# ansA (Glutaminase-asparaginase (Amidohydrolase)) in Cupriavidus necator

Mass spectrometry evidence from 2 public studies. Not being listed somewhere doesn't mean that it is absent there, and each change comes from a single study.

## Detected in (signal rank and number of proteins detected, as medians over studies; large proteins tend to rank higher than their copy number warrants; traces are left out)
  cultured cells | rank 55 of 3100 (2 studies, 48 to 62)

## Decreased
  dilution rate 0.25 per h vs 0.05 per h, both formate-limited [Cupriavidus necator H16 cells from substrate-limited chemostats]: 6x (n=4)
  5% CO2 vs 0.05% CO2 [Cupriavidus necator H16 strain 2071 autotrophic cultures]: 2x (n=3)